**NELFB (Negative elongation factor complex member B), Chlorocebus sabaeus**

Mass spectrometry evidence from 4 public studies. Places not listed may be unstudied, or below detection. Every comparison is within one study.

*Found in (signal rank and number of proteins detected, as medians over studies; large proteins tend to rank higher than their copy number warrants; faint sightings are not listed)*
• Vero E6 cells | rank 1400 of 5100 (2 studies, 1400 to 1500)
• Vero E6 cells (Chlorocebus sabaeus with Severe acute respiratory syndrome coronavirus 2) | rank 2200 of 4400 (3 studies, 1500 to 2800)
• COS-7 cells | rank 3100 of 7900 (1 study)